== LOC541781 – Acetyltransferase component of pyruvate dehydrogenase complex in Zea mays [Q9SWR9] ==

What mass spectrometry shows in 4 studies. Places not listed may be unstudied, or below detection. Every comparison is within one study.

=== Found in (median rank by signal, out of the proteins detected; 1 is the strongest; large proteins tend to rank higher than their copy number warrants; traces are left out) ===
- root [#570 of 1600 (2 studies, 480 to 670)]
- leaf [#1100 of 1700 (1 study)]

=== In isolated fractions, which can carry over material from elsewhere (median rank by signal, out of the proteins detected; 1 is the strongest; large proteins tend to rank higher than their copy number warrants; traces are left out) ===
- root, soluble fraction [#200 of 1100 (1 study)]